# Protein content of lung from juvenile female rhesus macaques [1-267 of 6156]

Whole lung tissue from juvenile female rhesus macaques, around 3 years old, was analysed as part of a multi-tissue proteome study of aging. Quantification used label-free DIA mass spectrometry.

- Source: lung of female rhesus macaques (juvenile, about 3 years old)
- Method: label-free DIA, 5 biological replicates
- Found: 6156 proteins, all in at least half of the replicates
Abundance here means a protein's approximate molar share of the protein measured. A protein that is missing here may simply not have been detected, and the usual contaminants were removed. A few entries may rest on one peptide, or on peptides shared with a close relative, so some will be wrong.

Hemoglobin subunit epsilon 1 (HBB): 170000 ppm; Hemoglobin subunit alpha (HBA): 84000 ppm; F7HCG4: 43000 ppm; Histone H2A (H2AC20): 39000 ppm; Histone H4 (HIST1H4K): 34000 ppm; A0A1D5Q7K7: 32000 ppm; A0A1D5R944: 29000 ppm; Actin, cytoplasmic 1 (LOC700393): 27000 ppm; F7B0Z5: 15000 ppm; Histone H2B (H2BC10): 14000 ppm; Hemoglobin epsilon chain (EGK_06583): 14000 ppm; Histone H1.2 (HIST1H1C): 9100 ppm; A0A1I7Q478: 6500 ppm; A0A1D5Q7L6: 6100 ppm; A0A1D5R9W7: 6100 ppm; H9Z595: 5500 ppm; Collagen alpha-2(I) chain (COL1A2): 5200 ppm; Radixin (RDX): 5000 ppm; Ig-like domain-containing protein (F7HL06): 5000 ppm; Vimentin (VIM): 5000 ppm; AHNAK nucleoprotein (AHNAK): 4700 ppm; A0A1D5Q690: 4700 ppm; A0A1D5RJR7: 4300 ppm; Glyceraldehyde-3-phosphate dehydrogenase (GAPDH): 4000 ppm.
Actin, cytoplasmic 1 (ACTA2): 3800 ppm; F7B0T9: 3600 ppm; Protein-glutamine gamma-glutamyltransferase 2 (TGM2): 3500 ppm; Decorin (DCN): 3400 ppm; Caveolae associated protein 1 (CAVIN1): 3400 ppm; Caveolin-1 (CAV1): 3300 ppm; Collagen alpha-1(VI) chain (EGK_13158): 3300 ppm; EH domain containing 2 (EHD2): 3200 ppm; A0A1D5QZX6: 3000 ppm; Annexin (ANXA5): 3000 ppm; Hemoglobin subunit alpha (HBA1): 2900 ppm; Elongation factor 1-alpha (EEF1A1): 2900 ppm; Glutathione S-transferase (GSTP1): 2800 ppm; A0A1D5Q9B4: 2400 ppm; F7B2C6: 2400 ppm; A0A1D5QYU3: 2400 ppm; Pyruvate kinase (PKM2): 2300 ppm; Lumican (LUM): 2200 ppm; Collagen type IV alpha 2 chain (COL4A2): 2200 ppm; Protein S100-A10 (S100A10): 2100 ppm; Collagen alpha-3(VI) chain (COL6A3): 2000 ppm; Pyridine nucleotide-disulfide oxidoreductase domain-containing protein 2 (EGK_19960): 2000 ppm; Serotransferrin (TF): 2000 ppm; Mimecan (OGN): 2000 ppm.
Actin like 9 (ACTL9): 2000 ppm; Tropomyosin 3 (TPM3): 1900 ppm; Caveolae associated protein 2 (CAVIN2): 1900 ppm; Rho guanine nucleotide exchange factor 11 (ARHGEF11): 1800 ppm; Fatty acid binding protein 5 (FABP5): 1800 ppm; IF rod domain-containing protein (EGK_07808): 1800 ppm; Filamin-A isoform 1 (FLNA): 1800 ppm; Annexin (ANXA6): 1700 ppm; Heat shock protein 90 alpha family class B member 1 (HSP90AB1): 1700 ppm; A0A1D5R3A7: 1700 ppm; Peroxiredoxin-2 (PRDX2): 1700 ppm; Glutathione S-transferase (GSTM1): 1700 ppm; Pulmonary surfactant-associated protein B (SFTPB): 1700 ppm; Surfactant protein A1 (SFTPA1): 1600 ppm; CD70 antigen (TNLG8A): 1600 ppm; Triosephosphate isomerase (TPI1): 1600 ppm; Peptidyl-prolyl cis-trans isomerase A (TRIM5/CypA_V1 fusion): 1600 ppm; Four and a half LIM domains protein 1 (FHL1): 1600 ppm; Ig-like domain-containing protein (F7DKI0): 1600 ppm; A0A1D5QQZ2: 1500 ppm; Keratin, type I cytoskeletal 19 (KRT19): 1500 ppm; Ig-like domain-containing protein (F6RL33): 1500 ppm; Keratin, type II cytoskeletal 8 (KRT8): 1500 ppm; Peroxiredoxin-1 (PRDX1): 1500 ppm.
A0A1D5Q732: 1500 ppm; Methanethiol oxidase (SELENBP1): 1500 ppm; aldehyde dehydrogenase (NAD(+)) (ALDH2): 1500 ppm; Protein S100 (S100A6): 1400 ppm; A0A1D5QR26: 1400 ppm; A0A1D5QP80: 1400 ppm; F7HJ40: 1400 ppm; Myosin-11 (MYH11): 1400 ppm; Sulfotransferase (LOC114669765): 1300 ppm; rRNA methyltransferase 1, mitochondrial (MRM1): 1300 ppm; Keratin, type II cytoskeletal 7 (KRT7): 1300 ppm; Heat shock cognate 71 kDa protein (HSPA8): 1300 ppm; Aldo-keto reductase family 1 member C1 (AKR1C1): 1300 ppm; Alpha-1-antitrypsin (SERPINA1): 1200 ppm; Heat shock protein beta-1 (HSPB1): 1200 ppm; ATP synthase subunit beta (ATP5F1B): 1200 ppm; Actin, cytoplasmic 1 (EGK_09087): 1200 ppm; A0A1D5RC32: 1200 ppm; Parathymosin (PTMS): 1200 ppm; Profilin (PFN1): 1200 ppm; Cofilin 1 (CFL1): 1200 ppm; Periaxin (PRX): 1100 ppm; F7G7E5: 1100 ppm; Basement membrane-specific heparan sulfate proteoglycan core protein (EGK_00344): 1100 ppm.
Prosaposin (EGK_19750): 1100 ppm; Superoxide dismutase [Cu-Zn] (SOD1): 1100 ppm; Moesin (MSN): 1100 ppm; phosphopyruvate hydratase (ENO1): 1100 ppm; A0A1D5QAJ7: 1100 ppm; small monomeric GTPase (RAB1B): 1100 ppm; A0A1D5QCX5: 1100 ppm; EH domain-containing protein 1 (EHD1): 1000 ppm; A0A1D5QW32: 1000 ppm; Malate dehydrogenase (MDH2): 1000 ppm; Unconventional myosin-Ic (MYO1C): 1000 ppm; A0A1D5Q361: 1000 ppm; Prolargin (PRELP): 1000 ppm; ATP synthase subunit alpha (ATP5F1A): 970 ppm; Ubiquitin-ribosomal protein eS31 fusion protein (RPS27A): 960 ppm; Vinculin (VCL): 960 ppm; 14-3-3 protein epsilon (YWHAE): 950 ppm; Apolipoprotein A-I (APOA1): 940 ppm; Glutathione S-transferase (GSTM2): 920 ppm; F7AG60: 920 ppm; CCR4-NOT transcription complex subunit 3 (CNOT3): 910 ppm; Ig-like domain-containing protein (EGK_21557): 900 ppm; Tubulin beta chain (TUBB2B): 890 ppm; Lactotransferrin (LTF): 890 ppm.
A0A1D5Q4D3: 880 ppm; Catalase (CAT): 870 ppm; Actinin alpha 1 (ACTN1): 860 ppm; Bridge-like lipid transfer protein family member 3A (BLTP3A): 850 ppm; F6XFK1: 840 ppm; Anti-quaternary epitope monoclonal antibody light chain (F1D893): 830 ppm; Collagen type IV alpha 5 chain (COL4A5): 830 ppm; Biglycan (BGN): 820 ppm; Plastin-3 (PLS3): 810 ppm; Peroxiredoxin-6 (PRDX6): 810 ppm; Heterogeneous nuclear ribonucleoprotein K (HNRNPK): 810 ppm; Annexin (ANXA3): 800 ppm; Nucleoporin Nup160 (EGK_06282): 800 ppm; Solute carrier family 25 member 43 (SLC25A43): 790 ppm; F7HK90: 790 ppm; L-lactate dehydrogenase (LDHA): 780 ppm; Tropomyosin 4 (TPM4): 770 ppm; A0A1D5RJF7: 770 ppm; Heat shock protein 75 kDa, mitochondrial (TRAP1): 760 ppm; Hemoglobin subunit theta 1 (HBQ1): 760 ppm; A0A1D5RD06: 760 ppm; Phosphoglycerate kinase (PGK1): 760 ppm; Talin 1 (TLN1): 750 ppm; Carbonic anhydrase (EGK_08613): 740 ppm.
Ig-like domain-containing protein (F6QQP0): 740 ppm; Laminin subunit gamma-1 (EGK_01867): 730 ppm; Heat shock 70 kDa protein 1A/1B (HSPA1B): 720 ppm; Mal, T cell differentiation protein 2 (MAL2): 710 ppm; A0A1D5QJJ6: 710 ppm; NUT midline carcinoma family member 1 (NUTM1): 700 ppm; Annexin (ANXA1): 700 ppm; Keratin 18 (KRT18): 690 ppm; Amine oxidase (AOC1): 690 ppm; T-complex protein 1 subunit gamma (CCT3): 680 ppm; F6SYJ3: 680 ppm; Transgelin (TAGLN): 680 ppm; Tubulin beta chain (LOC722929): 670 ppm; Phosphatidylethanolamine-binding protein 1 (PEBP1): 670 ppm; Heat shock 70 kDa protein 6 (EGK_01542): 670 ppm; L-lactate dehydrogenase (LDHB): 660 ppm; Peptidase S1 domain-containing protein (EGK_12957): 660 ppm; Protein disulfide-isomerase (PDIA3): 660 ppm; F7F0H8: 650 ppm; Transketolase (TKT): 640 ppm; Nidogen-1 (NID1): 640 ppm; Stomatin like 3 (STOML3): 640 ppm; Guanine nucleotide-binding protein G(i) subunit alpha-2 (GNAI2): 630 ppm; Vacuolar protein sorting 13 homolog A (VPS13A): 630 ppm.
Thioredoxin (TXN): 630 ppm; Myosin light chain 12B (MYL12A): 630 ppm; G protein subunit alpha 13 (GNA13): 620 ppm; Laminin subunit beta-2 (LAMB2): 620 ppm; aldehyde dehydrogenase (NAD(+)) (ALDH1A1): 620 ppm; EF-hand calcium-binding domain-containing protein 11 (CALM1): 610 ppm; Gelsolin (GSN): 600 ppm; Fibulin-5 (FBLN5): 590 ppm; Filamin C (FLNC): 590 ppm; Aldo-keto reductase family 1 member D1 (AKR1D1): 590 ppm; Ig-like domain-containing protein (H9H2V9): 590 ppm; Thymosin beta-4 (EGK_21311): 580 ppm; Poly(rC)-binding protein 1 (PCBP1): 580 ppm; Lymphocyte cytosolic protein 1 (LCP1): 580 ppm; Nuclear autoantigenic sperm protein (NASP): 570 ppm; Basal cell adhesion molecule (BCAM): 570 ppm; Transaldolase (TALDO1): 570 ppm; CD59 glycoprotein (C14H11orf91): 560 ppm; RING-type E3 ubiquitin transferase (TRIM4): 560 ppm; Xaa-Pro aminopeptidase 3 (EGK_03076): 560 ppm; Platelet glycoprotein 4 (CD36): 560 ppm; F7B9T3: 560 ppm; A0A1D5QN55: 560 ppm; Spectrin beta chain (SPTBN1): 560 ppm.
Integrin beta (ITGB1): 560 ppm; A0A1D5QS65: 550 ppm; Collagen type IV alpha 3 chain (COL4A3): 550 ppm; Demidefensin-3 (Q9GLR2): 550 ppm; A0A1D5QAI4: 550 ppm; Clathrin heavy chain (CLTC): 540 ppm; A0A1D5QJE0: 540 ppm; F7EZT6: 530 ppm; EH domain containing 4 (EHD4): 530 ppm; Cysteine-rich protein 2 (CRIP2): 520 ppm; Adenosylhomocysteinase (AHCY): 520 ppm; RAS related (RRAS): 510 ppm; small monomeric GTPase (RAB33B): 510 ppm; Nucleoside diphosphate kinase (NME2): 510 ppm; F6YW79: 510 ppm; Dimethylaniline monooxygenase [N-oxide-forming] 2 (FMO2): 510 ppm; Protein phosphatase, Mg2+/Mn2+ dependent 1J (PPM1J): 500 ppm; A0A1D5RC92: 500 ppm; A0A1D5QS47: 500 ppm; Flavin reductase (NADPH) (BLVRB): 500 ppm; Heterogeneous nuclear ribonucleoprotein D0 (HNRNPD): 490 ppm; Oral alpha defensin 1 (ROAD-1): 490 ppm; Histone H2B (LOC714001): 480 ppm; G protein subunit beta 2 (GNB2): 480 ppm.
MacroH2A.1 histone (MACROH2A1): 480 ppm; 15-oxoprostaglandin 13-reductase (F7BC73): 480 ppm; Myosin-9 (MYH9): 480 ppm; A0A1D5Q4I5: 470 ppm; Alcohol dehydrogenase 1B (class I), beta polypeptide (LOC711061): 470 ppm; Cell division control protein 42 homolog (CDC42): 470 ppm; small monomeric GTPase (RAC1): 470 ppm; Periostin (POSTN): 470 ppm; F7FMQ2: 460 ppm; Transmembrane emp24 domain-containing protein 9 (TMED9): 460 ppm; Peptidyl-prolyl cis-trans isomerase (EGK_19480): 460 ppm; Plectin (PLEC): 460 ppm; F7HH64: 460 ppm; Fibrinogen alpha chain (FGA): 450 ppm; Heterogeneous nuclear ribonucleoproteins C1/C2 isoform b (HNRNPC): 450 ppm; Myosin heavy chain 14 (MYH14): 440 ppm; Endoplasmic reticulum chaperone BIP (HSPA5): 440 ppm; A0A1D5QVT4: 440 ppm; Ig-like domain-containing protein (EGK_18625): 430 ppm; Fibrinogen gamma chain (EGK_16177): 430 ppm; A0A1D5REH6: 420 ppm; Leukotriene A(4) hydrolase (LTA4H): 420 ppm; Ribonuclease inhibitor (LOC720791): 420 ppm; F6SAK8: 420 ppm.
F7HCD8: 420 ppm; 5'-3' DNA helicase ZGRF1 (ZGRF1): 420 ppm; Myosin light chain 9 (MYL9): 420 ppm; Serpin B9 (SERPINB9): 410 ppm; A0A1D5Q473: 410 ppm; Poly(rC) binding protein 2 (PCBP2): 410 ppm; A0A1D5QFW0: 400 ppm; Carbonic anhydrase (CA2): 400 ppm; Zyxin (ZYX): 400 ppm; Stomatin (EGK_07364): 390 ppm; Annexin (LOC694628): 390 ppm; Peptidyl-prolyl cis-trans isomerase (PPIB): 390 ppm; F-actin-capping protein subunit alpha (CAPZA2): 390 ppm; Calnexin (EGK_17229): 390 ppm; Phosphoglycerate mutase (PGAM1): 390 ppm; Myeloperoxidase (MPO): 380 ppm; Tensin 1 (TNS1): 380 ppm; ADP-ribosylation factor (ARF1): 380 ppm; Intercellular adhesion molecule 1 (ICAM1): 380 ppm; Actin-related protein 3 (ACTR3): 380 ppm; RNA helicase (EIF4A2): 370 ppm; Rho GDP dissociation inhibitor beta (ARHGDIB): 370 ppm; Thioredoxin-dependent peroxide reductase, mitochondrial (PRDX3): 370 ppm; 1,5-anhydro-D-fructose reductase (AKR1E2): 370 ppm.
Phosphoglycerate mutase (EGK_19944): 360 ppm; Myosin-10 (MYH10): 360 ppm; S100 calcium binding protein P (S100P): 360 ppm.

Blood is a large part of lung tissue, and haemoglobin chains lead the list. The core histones and actin are also prominent. Structural and stromal proteins are well represented, including collagens I, IV and VI, decorin, lumican and vimentin, along with caveolin-1 and cavin-1, which are abundant in alveolar type I and endothelial cells.